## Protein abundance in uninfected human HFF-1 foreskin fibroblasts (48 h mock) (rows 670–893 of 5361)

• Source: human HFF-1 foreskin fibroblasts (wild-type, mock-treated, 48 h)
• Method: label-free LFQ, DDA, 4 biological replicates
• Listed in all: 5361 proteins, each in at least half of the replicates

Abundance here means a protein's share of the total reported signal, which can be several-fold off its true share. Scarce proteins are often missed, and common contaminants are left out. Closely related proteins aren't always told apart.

• IGF2BP2 Insulin-like growth factor 2 mRNA-binding protein 2 — 270 ppm
• DNAJC13 DnaJ homolog subfamily C member 13 — 270 ppm
• NAMPT Nicotinamide phosphoribosyltransferase — 270 ppm
• ALDH7A1 Alpha-aminoadipic semialdehyde dehydrogenase — 260 ppm
• FBLN2 Fibulin-2 — 260 ppm
• CYFIP1 Cytoplasmic FMR1-interacting protein 1 — 260 ppm
• ANXA4 Annexin A4 — 260 ppm
• RPL24 Large ribosomal subunit protein eL24 — 260 ppm
• CNN1 Calponin-1 — 260 ppm
• SMC1A Structural maintenance of chromosomes protein 1A — 260 ppm
• OGDH 2-oxoglutarate dehydrogenase complex component E1 — 260 ppm
• TMED9 Transmembrane emp24 domain-containing protein 9 — 260 ppm
• PSMD14 26S proteasome non-ATPase regulatory subunit 14 — 260 ppm
• PCNA Proliferating cell nuclear antigen — 260 ppm
• RSL1D1 Ribosomal L1 domain-containing protein 1 — 260 ppm
• NARS1 Asparagine--tRNA ligase, cytoplasmic — 260 ppm
• TPP2 Tripeptidyl-peptidase 2 — 260 ppm
• RPS26/RPS26P11 Small ribosomal subunit protein eS26 — 260 ppm
• DDX6 Probable ATP-dependent RNA helicase DDX6 — 260 ppm
• MIF Macrophage migration inhibitory factor — 260 ppm
• ERP44 Endoplasmic reticulum resident protein 44 — 250 ppm
• PSMA4 Proteasome subunit alpha type-4 — 250 ppm
• PGLS 6-phosphogluconolactonase — 250 ppm
• MXRA5 Matrix-remodeling-associated protein 5 — 250 ppm
• UBE2N/UBE2NL Ubiquitin-conjugating enzyme E2 N — 250 ppm
• PABPC4 Polyadenylate-binding protein 4 — 250 ppm
• NOP58 Nucleolar protein 58 — 250 ppm
• CACYBP Calcyclin-binding protein — 250 ppm
• ATP1B3 Sodium/potassium-transporting ATPase subunit beta-3 — 250 ppm
• GPX8 Probable glutathione peroxidase 8 — 250 ppm
• ETFB Electron transfer flavoprotein subunit beta — 250 ppm
• RAB14 Ras-related protein Rab-14 — 250 ppm
• FTH1 Ferritin heavy chain — 250 ppm
• KANK2 KN motif and ankyrin repeat domain-containing protein 2 — 250 ppm
• RPS27L Ribosomal protein eS27-like — 250 ppm
• PDHB Pyruvate dehydrogenase E1 component subunit beta, mitochondrial — 250 ppm
• OLA1 Obg-like ATPase 1 — 250 ppm
• PSMB7 Proteasome subunit beta type-7 — 250 ppm
• GBA1 Lysosomal acid glucosylceramidase — 240 ppm
• IFI16 Gamma-interferon-inducible protein 16 — 240 ppm
• NASP Nuclear autoantigenic sperm protein — 240 ppm
• CAMK2D Calcium/calmodulin-dependent protein kinase type II subunit delta — 240 ppm
• RPS28 Small ribosomal subunit protein eS28 — 240 ppm
• NUP93 Nuclear pore complex protein Nup93 — 240 ppm
• ATP5F1C ATP synthase F(1) complex subunit gamma, mitochondrial — 240 ppm
• LONP1 Lon protease homolog, mitochondrial — 240 ppm
• GPD2 Glycerol-3-phosphate dehydrogenase, mitochondrial — 240 ppm
• CCAR2 Cell cycle and apoptosis regulator protein 2 — 240 ppm
• TECR Very-long-chain enoyl-CoA reductase — 240 ppm
• UBAP2L Ubiquitin-associated protein 2-like — 240 ppm
• HNRNPUL2 Heterogeneous nuclear ribonucleoprotein U-like protein 2 — 240 ppm
• MCM7 DNA replication licensing factor MCM7 — 240 ppm
• ST13/ST13P5 Hsc70-interacting protein — 240 ppm
• ACSL3 Fatty acid CoA ligase Acsl3 — 240 ppm
• TMOD3 Tropomodulin-3 — 240 ppm
• TNPO1 Transportin-1 — 240 ppm
• GOLGB1 Golgin subfamily B member 1 — 240 ppm
• PALM2AKAP2 PALM2-AKAP2 fusion protein — 240 ppm
• RPL28 Large ribosomal subunit protein eL28 — 240 ppm
• SRP72 Signal recognition particle subunit SRP72 — 240 ppm
• KLC1 Kinesin light chain 1 — 230 ppm
• MAPK1 Mitogen-activated protein kinase 1 — 230 ppm
• DBI Acyl-CoA-binding protein — 230 ppm
• CAST Calpastatin — 230 ppm
• EIF4B Eukaryotic translation initiation factor 4B — 230 ppm
• HADH Hydroxyacyl-coenzyme A dehydrogenase, mitochondrial — 230 ppm
• U2AF2 Splicing factor U2AF 65 kDa subunit — 230 ppm
• TWF1 Twinfilin-1 — 230 ppm
• SNRPF Small nuclear ribonucleoprotein F — 230 ppm
• MTDH Protein LYRIC — 230 ppm
• TJP1 Tight junction protein 1 — 230 ppm
• TOP1 DNA topoisomerase 1 — 230 ppm
• SSR1 Translocon-associated protein subunit alpha — 230 ppm
• COPZ1 Coatomer subunit zeta-1 — 230 ppm
• AP1B1 AP-1 complex subunit beta-1 — 230 ppm
• ALYREF THO complex subunit 4 — 230 ppm
• SNRPA U1 small nuclear ribonucleoprotein A — 230 ppm
• MCM4 DNA replication licensing factor MCM4 — 230 ppm
• STOML2 Stomatin-like protein 2, mitochondrial — 230 ppm
• APEX1 DNA repair nuclease/redox regulator APEX1 — 230 ppm
• DPP4 Dipeptidyl peptidase 4 — 230 ppm
• PSMA2 Proteasome subunit alpha type-2 — 230 ppm
• USP14 Ubiquitin carboxyl-terminal hydrolase 14 — 230 ppm
• TUBB3 Tubulin beta-3 chain — 230 ppm
• EMD Emerin — 230 ppm
• ERO1A ERO1-like protein alpha — 230 ppm
• PSMD12 26S proteasome non-ATPase regulatory subunit 12 — 230 ppm
• PYCR1 Pyrroline-5-carboxylate reductase 1, mitochondrial — 220 ppm
• GART Trifunctional purine biosynthetic protein adenosine-3 — 220 ppm
• FAM120A Constitutive coactivator of PPAR-gamma-like protein 1 — 220 ppm
• SNRPD3 Small nuclear ribonucleoprotein Sm D3 — 220 ppm
• UBE2I SUMO-conjugating enzyme UBC9 — 220 ppm
• DECR1 2,4-dienoyl-CoA reductase [(3E)-enoyl-CoA-producing], mitochondrial — 220 ppm
• SQOR Sulfide:quinone oxidoreductase, mitochondrial — 220 ppm
• MCM3 DNA replication licensing factor MCM3 — 220 ppm
• CSRP1 Cysteine and glycine-rich protein 1 — 220 ppm
• COX5B Cytochrome c oxidase subunit 5B, mitochondrial — 220 ppm
• RBBP7 Histone-binding protein RBBP7 — 220 ppm
• FKBP3 Peptidyl-prolyl cis-trans isomerase FKBP3 — 220 ppm
• HARS1 Histidine--tRNA ligase, cytoplasmic — 220 ppm
• GLRX3 Glutaredoxin-3 — 220 ppm
• SLC25A11 Mitochondrial 2-oxoglutarate/malate carrier protein — 220 ppm
• CD99 CD99 antigen — 220 ppm
• COPS4 COP9 signalosome complex subunit 4 — 220 ppm
• NCKAP1 Nck-associated protein 1 — 220 ppm
• MAT2A S-adenosylmethionine synthase isoform type-2 — 220 ppm
• FLOT1 Flotillin-1 — 220 ppm
• LAP3 Cytosol aminopeptidase — 220 ppm
• TNS1 Tensin-1 — 220 ppm
• PSMD5 26S proteasome non-ATPase regulatory subunit 5 — 220 ppm
• SEC63 Translocation protein SEC63 homolog — 220 ppm
• DOCK7 Dedicator of cytokinesis protein 7 — 220 ppm
• PAK2 Serine/threonine-protein kinase PAK 2 — 210 ppm
• GMPS GMP synthase [glutamine-hydrolyzing] — 210 ppm
• ACO1 Cytoplasmic aconitate hydratase — 210 ppm
• COPS2 COP9 signalosome complex subunit 2 — 210 ppm
• ARPC5 Actin-related protein 2/3 complex subunit 5 — 210 ppm
• MCFD2 Multiple coagulation factor deficiency protein 2 — 210 ppm, seen in 3 of 4
• PSMB2 Proteasome subunit beta type-2 — 210 ppm
• EPB41L2 Band 4.1-like protein 2 — 210 ppm
• RNH1 Ribonuclease inhibitor — 210 ppm
• LPP Lipoma-preferred partner — 210 ppm
• AP2A2 AP-2 complex subunit alpha-2 — 210 ppm
• TWF2 Twinfilin-2 — 210 ppm
• ECHS1 Enoyl-CoA hydratase, mitochondrial — 210 ppm
• SUGT1 Protein SGT1 homolog — 210 ppm
• SRSF2 Serine/arginine-rich splicing factor 2 — 210 ppm
• VASP Vasodilator-stimulated phosphoprotein — 210 ppm
• MTA2 Metastasis-associated protein MTA2 — 210 ppm
• PRKAR1A cAMP-dependent protein kinase type I-alpha regulatory subunit — 210 ppm
• SRSF9 Serine/arginine-rich splicing factor 9 — 210 ppm
• KPNA2 Importin subunit alpha-1 — 210 ppm
• HSPB6 Heat shock protein beta-6 — 210 ppm
• PSMD8 26S proteasome non-ATPase regulatory subunit 8 — 210 ppm
• ECPAS Proteasome adapter and scaffold protein ECM29 — 210 ppm
• ETF1 Eukaryotic peptide chain release factor subunit 1 — 210 ppm
• RPL36 Large ribosomal subunit protein eL36 — 210 ppm
• DLD Dihydrolipoyl dehydrogenase, mitochondrial — 210 ppm
• ECE1 Endothelin-converting enzyme 1 — 210 ppm
• AIFM1 Apoptosis-inducing factor 1, mitochondrial — 210 ppm
• SRSF6 Serine/arginine-rich splicing factor 6 — 200 ppm
• CCDC47 PAT complex subunit CCDC47 — 200 ppm
• EIF2A Eukaryotic translation initiation factor 2A — 200 ppm
• IPO9 Importin-9 — 200 ppm
• NANS N-acetylneuraminate-9-phosphate synthase — 200 ppm
• RHOC Rho-related GTP-binding protein RhoC — 200 ppm
• SACM1L Phosphatidylinositol-3-phosphatase SAC1 — 200 ppm
• TOMM70 Mitochondrial import receptor subunit TOM70 — 200 ppm
• CARS1 Cysteine--tRNA ligase, cytoplasmic — 200 ppm
• PAICS Bifunctional phosphoribosylaminoimidazole carboxylase/phosphoribosylaminoimidazole succinocarboxamide synthetase — 200 ppm
• CD63 CD63 antigen — 200 ppm
• SMC3 Structural maintenance of chromosomes protein 3 — 200 ppm
• MESD LRP chaperone MESD — 200 ppm
• API5 Apoptosis inhibitor 5 — 200 ppm
• LETM1 Mitochondrial proton/calcium exchanger protein — 200 ppm
• UBE2V1 Ubiquitin-conjugating enzyme E2 variant 1 — 200 ppm
• BCLAF1 Bcl-2-associated transcription factor 1 — 200 ppm
• CDC37 Hsp90 co-chaperone Cdc37 — 200 ppm
• G3BP2 Ras GTPase-activating protein-binding protein 2 — 200 ppm
• SNRPB/SNRPN Small nuclear ribonucleoprotein-associated proteins B and B' — 200 ppm
• ABCE1 ATP-binding cassette sub-family E member 1 — 200 ppm
• CLTA Clathrin light chain A — 200 ppm
• HNRNPAB Heterogeneous nuclear ribonucleoprotein A/B — 200 ppm
• ITGAV Integrin alpha-V — 200 ppm
• CDC42 Cell division control protein 42 homolog — 200 ppm
• EIF3M Eukaryotic translation initiation factor 3 subunit M — 200 ppm
• RAB10 Ras-related protein Rab-10 — 200 ppm
• SEC61B Protein transport protein Sec61 subunit beta — 200 ppm
• FUBP3 Far upstream element-binding protein 3 — 200 ppm
• CNDP2 Cytosolic non-specific dipeptidase — 200 ppm
• C1QBP Complement component 1 Q subcomponent-binding protein, mitochondrial — 200 ppm
• LRRC47 Leucine-rich repeat-containing protein 47 — 200 ppm
• PFKL ATP-dependent 6-phosphofructokinase, liver type — 200 ppm
• APPL2 DCC-interacting protein 13-beta — 200 ppm
• GTF2I General transcription factor II-I — 200 ppm
• SEC24C Protein transport protein Sec24C — 200 ppm
• FLII Protein flightless-1 homolog — 200 ppm
• DEK Protein DEK — 200 ppm
• BZW1 eIF5-mimic protein 2 — 200 ppm
• PCK2 Phosphoenolpyruvate carboxykinase [GTP], mitochondrial — 190 ppm
• ATP5PF ATP synthase peripheral stalk subunit F6, mitochondrial — 190 ppm
• UFL1 E3 UFM1-protein ligase 1 — 190 ppm
• ACIN1 Apoptotic chromatin condensation inducer in the nucleus — 190 ppm
• MME Neprilysin — 190 ppm
• PSMB6 Proteasome subunit beta type-6 — 190 ppm
• MCM6 DNA replication licensing factor MCM6 — 190 ppm
• ADAR Double-stranded RNA-specific adenosine deaminase — 190 ppm
• FEN1 Flap endonuclease 1 — 190 ppm
• CORO1B Coronin-1B — 190 ppm
• B2M Beta-2-microglobulin — 190 ppm
• TNS3 Tensin-3 — 190 ppm
• EIF5B Eukaryotic translation initiation factor 5B — 190 ppm
• HERC4 Probable E3 ubiquitin-protein ligase HERC4 — 190 ppm
• SLC25A5 ADP/ATP translocase 2 — 190 ppm
• PSME3 Proteasome activator complex subunit 3 — 190 ppm
• TUBA1A/TUBA3D/TUBA3C/… Tubulin alpha-1A chain — 190 ppm
• EIF3D Eukaryotic translation initiation factor 3 subunit D — 190 ppm
• PTMA Prothymosin alpha — 190 ppm
• GSTK1 Glutathione S-transferase kappa 1 — 190 ppm
• TGFB1I1 Transforming growth factor beta-1-induced transcript 1 protein — 190 ppm
• RTRAF RNA transcription, translation and transport factor protein — 190 ppm
• FXR1 RNA-binding protein FXR1 — 190 ppm
• HACD3 Very-long-chain (3R)-3-hydroxyacyl-CoA dehydratase 3 — 190 ppm
• SFXN1 Sideroflexin-1 — 190 ppm
• SRPRB Signal recognition particle receptor subunit beta — 190 ppm
• UBA6 Ubiquitin-like modifier-activating enzyme 6 — 190 ppm
• PPFIBP1 Liprin-beta-1 — 190 ppm
• ALCAM CD166 antigen — 190 ppm
• ASS1 Argininosuccinate synthase — 190 ppm
• HDGFL2 Hepatoma-derived growth factor-related protein 2 — 190 ppm
• DYNLL1 Dynein light chain 1, cytoplasmic — 190 ppm
• NCEH1 Neutral cholesterol ester hydrolase 1 — 190 ppm
• ANP32B Acidic leucine-rich nuclear phosphoprotein 32 family member B — 190 ppm
• ERGIC1 Endoplasmic reticulum-Golgi intermediate compartment protein 1 — 190 ppm
• ALDOC Fructose-bisphosphate aldolase C — 180 ppm
• GOT1 Aspartate aminotransferase, cytoplasmic — 180 ppm
• SSRP1 FACT complex subunit SSRP1 — 180 ppm
• PRRC2C Protein PRRC2C — 180 ppm
• ACAA2 3-ketoacyl-CoA thiolase, mitochondrial — 180 ppm
• SRP68 Signal recognition particle subunit SRP68 — 180 ppm
• MYADM Myeloid-associated differentiation marker — 180 ppm
• IDH1 Isocitrate dehydrogenase [NADP] cytoplasmic — 180 ppm
• DDX46 Probable ATP-dependent RNA helicase DDX46 — 180 ppm
• SPCS2 Signal peptidase complex subunit 2 — 180 ppm